ISA1, Iron-sulfur assembly protein 1 in Saccharomyces cerevisiae

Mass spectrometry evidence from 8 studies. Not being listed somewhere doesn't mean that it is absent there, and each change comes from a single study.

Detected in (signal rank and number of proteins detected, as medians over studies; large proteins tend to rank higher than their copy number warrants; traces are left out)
cultured cells | no. 2300 of 3900 (7 studies, 1800 to 3000)

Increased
mitochondria isolated from Saccharomyces cerevisiae YPH499 cells | 37 °C vs 23 °C in wild type | 1.6× (n=4)

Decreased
Saccharomyces cerevisiae chemostat cultures at dilution rate 0.2 per hour | nitrogen limitation (C/N 30) vs carbon limitation | 1.9× (n=2)
Saccharomyces cerevisiae chemostat cultures at dilution rate 0.2 per hour | nitrogen limitation (C/N 50) vs carbon limitation | 2.6× (n=2)